Proteome of Percoll-purified liver mitochondria from Slirp knockout and wild-type mice [1-137 of 1371]

Liver mitochondria were isolated from Slirp knockout and wild-type C57BL/6N mice by differential centrifugation followed by Percoll gradient purification, and analysed by label-free proteomics. SLIRP is a mitochondrial RNA-binding protein that partners with LRPPRC to stabilise mitochondrial mRNAs. This page pools both genotypes to describe the organelle's overall composition.

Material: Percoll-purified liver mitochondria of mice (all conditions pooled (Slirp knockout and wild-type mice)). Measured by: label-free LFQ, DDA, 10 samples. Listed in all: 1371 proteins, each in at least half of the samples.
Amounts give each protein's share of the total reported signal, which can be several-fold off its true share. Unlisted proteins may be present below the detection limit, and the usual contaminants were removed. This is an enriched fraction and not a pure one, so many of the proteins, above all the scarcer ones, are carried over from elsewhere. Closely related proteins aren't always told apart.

1. Cps1 – Carbamoyl-phosphate synthase [ammonia], mitochondrial [Q8C196]: 12%, known location: mitochondrion and nucleus
2. Acaa2 – 3-ketoacyl-CoA thiolase, mitochondrial [Q8BWT1]: 3.1%, known location: mitochondrion
3. Atp5f1b – ATP synthase F(1) complex catalytic subunit beta, mitochondrial [P56480]: 2.4%, known location: mitochondrion
4. Cat – Catalase [P24270]: 2.2%, known location: peroxisome
5. Atp5f1a – ATP synthase F(1) complex subunit alpha, mitochondrial [Q03265]: 2.1%, known location: mitochondrion and cell membrane
6. Aldh2 – Aldehyde dehydrogenase, mitochondrial [P47738]: 2.1%, known location: mitochondrion
7. Glud1 – Glutamate dehydrogenase 1, mitochondrial [P26443]: 2.1%, known location: mitochondrion and endoplasmic reticulum
8. Hspd1 – 60 kDa heat shock protein, mitochondrial [P63038]: 2%, known location: mitochondrion
9. Scp2 – Sterol carrier protein 2 [P32020]: 1.4%, known location: cytoplasm and peroxisome
10. Pc – Pyruvate carboxylase, mitochondrial [Q05920]: 1.4%, known location: mitochondrion
11. Uox – Uricase [P25688]: 1.3%, known location: peroxisome and mitochondrion
12. Hmgcs2 – Hydroxymethylglutaryl-CoA synthase, mitochondrial [P54869]: 1.2%, known location: mitochondrion
13. Otc – Ornithine transcarbamylase, mitochondrial [P11725]: 1.2%, known location: mitochondrion
14. Aldh6a1 – Methylmalonate-semialdehyde/malonate-semialdehyde dehydrogenase [acylating], mitochondrial [Q9EQ20]: 1.1%, known location: mitochondrion
15. Etfa – Electron transfer flavoprotein subunit alpha, mitochondrial [Q99LC5]: 1.1%, known location: mitochondrion
16. Hadha – Trifunctional enzyme subunit alpha, mitochondrial [Q8BMS1]: 1%, known location: mitochondrion
17. Sardh – Sarcosine dehydrogenase, mitochondrial [Q99LB7]: 0.99%, known location: mitochondrion
18. Acox1 – Peroxisomal acyl-coenzyme A oxidase 1 [Q9R0H0]: 0.93%, known location: peroxisome
19. Acaa1b – 3-ketoacyl-CoA thiolase B, peroxisomal [Q8VCH0]: 0.82%, known location: peroxisome
20. Dmgdh – Dimethylglycine dehydrogenase, mitochondrial [Q9DBT9]: 0.79%, known location: mitochondrion
21. Mdh2 – Malate dehydrogenase, mitochondrial [P08249]: 0.77%, known location: mitochondrion
22. Got2 – Aspartate aminotransferase, mitochondrial [P05202]: 0.75%, known location: mitochondrion and cell membrane
23. Hspa9 – Stress-70 protein, mitochondrial [P38647]: 0.74%, known location: mitochondrion and nucleus
24. Acat1 – Acetyl-CoA acetyltransferase, mitochondrial [Q8QZT1]: 0.74%, known location: mitochondrion
25. Etfb – Electron transfer flavoprotein subunit beta [Q9DCW4]: 0.73%, known location: mitochondrion
26. Acsl1 – Long-chain-fatty-acid--CoA ligase 1 [P41216]: 0.73%, known location: mitochondrion and peroxisome
27. Acsm1 – Acyl-coenzyme A synthetase ACSM1, mitochondrial [Q91VA0]: 0.69%, known location: mitochondrion
28. Aco2 – Aconitate hydratase, mitochondrial [Q99KI0]: 0.61%, known location: mitochondrion
29. Abcd3 – ATP-binding cassette sub-family D member 3 [P55096]: 0.61%, known location: peroxisome
30. Aldh4a1 – Delta-1-pyrroline-5-carboxylate dehydrogenase, mitochondrial [Q8CHT0]: 0.61%, known location: mitochondrion
31. Oat – Ornithine aminotransferase, mitochondrial [P29758]: 0.57%, known location: mitochondrion
32. Slc25a5 – ADP/ATP translocase 2 [P51881]: 0.55%, known location: mitochondrion and membrane
33. Hsd17b4 – Peroxisomal multifunctional enzyme type 2 [P51660]: 0.55%, known location: peroxisome
34. Uqcrc1 – Cytochrome b-c1 complex subunit 1, mitochondrial [Q9CZ13]: 0.54%, known location: mitochondrion
35. Ehhadh – Peroxisomal bifunctional enzyme [Q9DBM2]: 0.53%, known location: peroxisome
36. Ephx2 – Bifunctional epoxide hydrolase 2 [P34914]: 0.52%, known location: cytoplasm and peroxisome
37. Hadhb – Trifunctional enzyme subunit beta, mitochondrial [Q99JY0]: 0.51%, known location: mitochondrion and endoplasmic reticulum
38. Acsf2 – Medium-chain acyl-CoA ligase ACSF2, mitochondrial [Q8VCW8]: 0.5%, known location: mitochondrion
39. Slc25a13 – Electrogenic aspartate/glutamate antiporter SLC25A13, mitochondrial [Q9QXX4]: 0.5%, known location: mitochondrion
40. Sdha – Succinate dehydrogenase [ubiquinone] flavoprotein subunit, mitochondrial [Q8K2B3]: 0.47%, known location: mitochondrion
41. Uqcrc2 – Cytochrome b-c1 complex subunit 2, mitochondrial [Q9DB77]: 0.46%, known location: mitochondrion
42. Suclg2 – Succinate--CoA ligase [GDP-forming] subunit beta, mitochondrial [Q9Z2I8]: 0.42%, known location: mitochondrion
43. Hadh – Hydroxyacyl-coenzyme A dehydrogenase, mitochondrial [Q61425]: 0.41%, known location: mitochondrion and nucleus
44. Tst – Thiosulfate sulfurtransferase [P52196]: 0.41%, known location: mitochondrion
45. Acadvl – Very long-chain specific acyl-CoA dehydrogenase, mitochondrial [P50544]: 0.4%, known location: mitochondrion
46. P4hb – Protein disulfide-isomerase [P09103]: 0.39%, known location: endoplasmic reticulum and melanosome
47. Etfdh – Electron transfer flavoprotein-ubiquinone oxidoreductase, mitochondrial [Q921G7]: 0.39%, known location: mitochondrion
48. Acads – Short-chain specific acyl-CoA dehydrogenase, mitochondrial [Q07417]: 0.39%, known location: mitochondrion
49. Aldh7a1 – Alpha-aminoadipic semialdehyde dehydrogenase [Q9DBF1]: 0.38%, known location: cytoplasm and cytosol
50. Hspa5 – Endoplasmic reticulum chaperone BiP [P20029]: 0.38%, known location: endoplasmic reticulum and melanosome
51. Glyat – Glycine N-acyltransferase [Q91XE0]: 0.38%, known location: mitochondrion
52. Atp5po – ATP synthase peripheral stalk subunit OSCP, mitochondrial [Q9DB20]: 0.38%, known location: mitochondrion
53. Hspe1 – 10 kDa heat shock protein, mitochondrial [Q64433]: 0.37%, known location: mitochondrion
54. Hsd17b10 – 3-hydroxyacyl-CoA dehydrogenase type-2 [O08756]: 0.37%, known location: mitochondrion
55. Gcdh – Glutaryl-CoA dehydrogenase, mitochondrial [Q60759]: 0.37%, known location: mitochondrion
56. Ces3a – Carboxylesterase 3A [Q63880]: 0.35%, known location: endoplasmic reticulum
57. Cyp27a1 – Sterol 26-hydroxylase, mitochondrial [Q9DBG1]: 0.34%, known location: mitochondrion
58. Cox5a – Cytochrome c oxidase subunit 5A, mitochondrial [P12787]: 0.34%, known location: mitochondrion
59. Ivd – Isovaleryl-CoA dehydrogenase, mitochondrial [Q9JHI5]: 0.33%, known location: mitochondrion
60. Decr1 – 2,4-dienoyl-CoA reductase [(3E)-enoyl-CoA-producing], mitochondrial [Q9CQ62]: 0.32%, known location: mitochondrion
61. Phb1 – Prohibitin 1 [P67778]: 0.31%, known location: mitochondrion and nucleus
62. Shmt2 – Serine hydroxymethyltransferase, mitochondrial [Q9CZN7]: 0.31%, known location: mitochondrion and cytoplasm
63. Atp5pd – ATP synthase peripheral stalk subunit d, mitochondrial [Q9DCX2]: 0.31%, known location: mitochondrion
64. Cs – Citrate synthase, mitochondrial [Q9CZU6]: 0.3%, known location: mitochondrion
65. Echs1 – Enoyl-CoA hydratase, mitochondrial [Q8BH95]: 0.3%, known location: mitochondrion
66. Keg1 – Glycine N-acyltransferase-like protein Keg1 [Q9DCY0]: 0.3%, known location: cytoplasm and cytoskeleton
67. Acadm – Medium-chain specific acyl-CoA dehydrogenase, mitochondrial [P45952]: 0.3%, known location: mitochondrion
68. Bdh1 – D-beta-hydroxybutyrate dehydrogenase, mitochondrial [Q80XN0]: 0.29%, known location: mitochondrion
69. Eci1 – Enoyl-CoA delta isomerase 1, mitochondrial [P42125]: 0.28%, known location: mitochondrion
70. Aass – Alpha-aminoadipic semialdehyde synthase, mitochondrial [Q99K67]: 0.28%, known location: mitochondrion
71. Cyb5r3 – NADH-cytochrome b5 reductase 3 [Q9DCN2]: 0.28%, known location: endoplasmic reticulum and mitochondrion
72. Ugt2b17 – UDP-glucuronosyltransferase 2B17 [P17717]: 0.28%, known location: endoplasmic reticulum
73. Acadl – Long-chain specific acyl-CoA dehydrogenase, mitochondrial [P51174]: 0.28%, known location: mitochondrion
74. Mtarc2 – Mitochondrial amidoxime reducing component 2 [Q922Q1]: 0.27%, known location: mitochondrion and peroxisome
75. Sod2 – Superoxide dismutase [Mn], mitochondrial [P09671]: 0.27%, known location: mitochondrion
76. Mup18/Mup6/Mup11 – Major urinary protein 18 [A2BIM8]: 0.26%, known location: secreted
77. Sdhb – Succinate dehydrogenase [ubiquinone] iron-sulfur subunit, mitochondrial [Q9CQA3]: 0.26%, known location: mitochondrion
78. Ldhd – Probable D-lactate dehydrogenase, mitochondrial [Q7TNG8]: 0.26%, known location: mitochondrion
79. Fh – Fumarate hydratase, mitochondrial [P97807]: 0.26%, known location: mitochondrion and cytoplasm
80. Tufm – Elongation factor Tu, mitochondrial [Q8BFR5]: 0.26%, known location: mitochondrion
81. Sucla2 – Succinate--CoA ligase [ADP-forming] subunit beta, mitochondrial [Q9Z2I9]: 0.25%, known location: mitochondrion
82. Dld – Dihydrolipoyl dehydrogenase, mitochondrial [O08749]: 0.25%, known location: mitochondrion and nucleus
83. Ndufs1 – NADH-ubiquinone oxidoreductase 75 kDa subunit, mitochondrial [Q91VD9]: 0.25%, known location: mitochondrion
84. Hsp90b1 – Endoplasmin [P08113]: 0.24%, known location: endoplasmic reticulum and sarcoplasmic reticulum lumen
85. Cox4i1 – Cytochrome c oxidase subunit 4 isoform 1, mitochondrial [P19783]: 0.24%, known location: mitochondrion
86. Phb2 – Prohibitin-2 [O35129]: 0.24%, known location: mitochondrion and cytoplasm
87. Aifm1 – Apoptosis-inducing factor 1, mitochondrial [Q9Z0X1]: 0.23%, known location: mitochondrion and cytoplasm
88. Ces1d – Carboxylesterase 1D [Q8VCT4]: 0.23%, known location: endoplasmic reticulum and cytoplasm
89. Cpt2 – Carnitine O-palmitoyltransferase 2, mitochondrial [P52825]: 0.23%, known location: mitochondrion
90. Dlst – Dihydrolipoyllysine-residue succinyltransferase component of 2-oxoglutarate dehydrogenase complex, mitochondrial [Q9D2G2]: 0.23%, known location: mitochondrion and nucleus
91. Ak2 – Adenylate kinase 2, mitochondrial [Q9WTP6]: 0.23%, known location: mitochondrion
92. Suclg1 – Succinate--CoA ligase [ADP/GDP-forming] subunit alpha, mitochondrial [Q9WUM5]: 0.23%, known location: mitochondrion
93. Mgst1 – Microsomal glutathione S-transferase 1 [Q91VS7]: 0.23%, known location: endoplasmic reticulum and mitochondrion
94. Slc25a3 – Solute carrier family 25 member 3 [Q8VEM8]: 0.22%, known location: mitochondrion
95. Nipsnap1 – Protein NipSnap homolog 1 [O55125]: 0.22%, known location: mitochondrion
96. Maob – Amine oxidase [flavin-containing] B [Q8BW75]: 0.22%, known location: mitochondrion
97. Hibadh – 3-hydroxyisobutyrate dehydrogenase, mitochondrial [Q99L13]: 0.22%, known location: mitochondrion
98. Nnt – NAD(P) transhydrogenase, mitochondrial [Q61941]: 0.21%, known location: mitochondrion
99. Bphl – Serine hydrolase BPHL [Q8R164]: 0.21%, known location: mitochondrion
100. Pdia3 – Protein disulfide-isomerase A3 [P27773]: 0.21%, known location: endoplasmic reticulum and melanosome
101. Idh2 – Isocitrate dehydrogenase [NADP], mitochondrial [P54071]: 0.21%, known location: mitochondrion
102. Ak3 – GTP:AMP phosphotransferase AK3, mitochondrial [Q9WTP7]: 0.21%, known location: mitochondrion
103. Hacl1 – 2-hydroxyacyl-CoA lyase 1 [Q9QXE0]: 0.2%, known location: peroxisome
104. Kmo – Kynurenine 3-monooxygenase [Q91WN4]: 0.2%, known location: mitochondrion
105. Abat – 4-aminobutyrate aminotransferase, mitochondrial [P61922]: 0.2%, known location: mitochondrion
106. Prdx3 – Thioredoxin-dependent peroxide reductase, mitochondrial [P20108]: 0.2%, known location: mitochondrion and cytoplasm
107. Atp5pb – ATP synthase peripheral stalk subunit b, mitochondrial [Q9CQQ7]: 0.2%, known location: mitochondrion
108. Immt – MICOS complex subunit Mic60 [Q8CAQ8]: 0.2%, known location: mitochondrion
109. Pcca – Propionyl-CoA carboxylase alpha chain, mitochondrial [Q91ZA3]: 0.2%, known location: mitochondrion
110. Gstk1 – Glutathione S-transferase kappa 1 [Q9DCM2]: 0.19%, known location: mitochondrion
111. Cycs – Cytochrome c, somatic [P62897]: 0.19%, known location: mitochondrion
112. Vdac1 – Non-selective voltage-gated ion channel VDAC1 [Q60932]: 0.19%, known location: mitochondrion and cell membrane
113. Atp5pf – ATP synthase peripheral stalk subunit F6, mitochondrial [P97450]: 0.19%, known location: mitochondrion
114. Dbt – Lipoamide acyltransferase component of branched-chain alpha-keto acid dehydrogenase complex, mitochondrial [P53395]: 0.19%, known location: mitochondrion
115. Baat – Bile acid-CoA:amino acid N-acyltransferase [Q91X34]: 0.18%, known location: cytoplasm and cytosol
116. Hmgcl – Hydroxymethylglutaryl-CoA lyase, mitochondrial [P38060]: 0.18%, known location: mitochondrion and peroxisome
117. Prodh – Proline dehydrogenase 1, mitochondrial [Q9WU79]: 0.18%, known location: mitochondrion
118. Cyc1 – Cytochrome c1, heme protein, mitochondrial [Q9D0M3]: 0.18%, known location: mitochondrion
119. Hsd3b5 – NADPH-dependent 3-keto-steroid reductase Hsd3b5 [Q61694]: 0.17%, known location: endoplasmic reticulum and mitochondrion
120. Suox – Sulfite oxidase, mitochondrial [Q8R086]: 0.17%, known location: mitochondrion
121. Gatd3 – Glutamine amidotransferase-like class 1 domain-containing protein 3, mitochondrial [Q9D172]: 0.17%, known location: mitochondrion
122. Lonp1 – Lon protease homolog, mitochondrial [Q8CGK3]: 0.17%, known location: mitochondrion
123. Calr – Calreticulin [P14211]: 0.17%, known location: endoplasmic reticulum and cytoplasm
124. Ogdh – 2-oxoglutarate dehydrogenase complex component E1 [Q60597]: 0.17%, known location: mitochondrion and nucleus
125. Mtco2 – Cytochrome c oxidase subunit 2 [P00405]: 0.17%, known location: mitochondrion
126. Atp5f1c – ATP synthase F(1) complex subunit gamma, mitochondrial [Q91VR2]: 0.16%, known location: mitochondrion
127. Lonp2 – Lon protease homolog 2, peroxisomal [Q9DBN5]: 0.16%, known location: peroxisome
128. Aldh1b1 – Aldehyde dehydrogenase X, mitochondrial [Q9CZS1]: 0.16%, known location: mitochondrion
129. Mmut – Methylmalonyl-CoA mutase, mitochondrial [P16332]: 0.16%, known location: mitochondrion and cytoplasm
130. Chdh – Choline dehydrogenase, mitochondrial [Q8BJ64]: 0.16%, known location: mitochondrion
131. Ugt2b1 – UDP-glucuronosyltransferase [Q8R084]: 0.15%
132. Nudt7 – Peroxisomal coenzyme A diphosphatase NUDT7 [Q99P30]: 0.15%, known location: peroxisome
133. Pdhb – Pyruvate dehydrogenase E1 component subunit beta, mitochondrial [Q9D051]: 0.15%, known location: mitochondrion
134. Agxt2 – Alanine--glyoxylate aminotransferase 2, mitochondrial [Q3UEG6]: 0.15%, known location: mitochondrion
135. Agmat – Guanidino acid hydrolase, mitochondrial [A2AS89]: 0.15%, known location: mitochondrion
136. Cyb5a – Cytochrome b5 [P56395]: 0.15%, known location: endoplasmic reticulum and microsome membrane
137. Cox6b1 – Cytochrome c oxidase subunit 6B1 [P56391]: 0.15%, known location: mitochondrion

Carbamoyl-phosphate synthase 1 and ornithine transcarbamylase rank high; both are urea-cycle enzymes characteristic of liver mitochondria. Ketogenesis (Hmgcs2), amino-acid catabolism and fatty-acid oxidation enzymes are also prominent. Peroxisomal proteins such as catalase, uricase and Acox1, and ER proteins such as P4hb and BiP, are also present, so the fraction includes organelles that co-sediment with mitochondria.